Proteins co-purifying with N-terminally tagged ULK1 from human cells (anti-HA pull-down)

ULK1 is the serine/threonine kinase that starts autophagy. It works in a complex with ATG13, ATG101 and FIP200 (RB1CC1). Here ULK1 carrying an N-terminal HA-miniTurbo tag was pulled down with anti-HA antibodies from SILAC-labelled human cells. The comparison is an HA-miniTurbo-GFP control pull-down, so proteins higher with the bait are candidate ULK1 partners.

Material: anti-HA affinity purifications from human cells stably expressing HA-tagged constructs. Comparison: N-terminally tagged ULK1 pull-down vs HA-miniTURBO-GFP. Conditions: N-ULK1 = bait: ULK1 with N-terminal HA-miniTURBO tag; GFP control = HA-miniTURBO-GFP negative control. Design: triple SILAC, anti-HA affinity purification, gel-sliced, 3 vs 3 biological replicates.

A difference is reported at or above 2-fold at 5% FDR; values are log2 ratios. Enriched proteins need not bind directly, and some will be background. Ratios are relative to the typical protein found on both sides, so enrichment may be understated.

Of 982 proteins compared, 5 were enriched.

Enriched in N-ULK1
Gene name	Protein	Log2 ratio	q
ULK1	Serine/threonine-protein kinase ULK1	+4.8	0.0005
RB1CC1	RB1-inducible coiled-coil protein 1	+3.7	0.0008
CCPG1	Cell cycle progression protein 1	+3.7	0.003
ATG13	Autophagy-related protein 13	+3.6	0.009
RPA1	Replication protein A 70 kDa DNA-binding subunit	+2.1	0.03

Besides ULK1 itself, FIP200 (RB1CC1) and ATG13 co-purify, as expected for the intact ULK1 complex. CCPG1, an ER-phagy receptor that binds FIP200, is enriched about as strongly as the core subunits.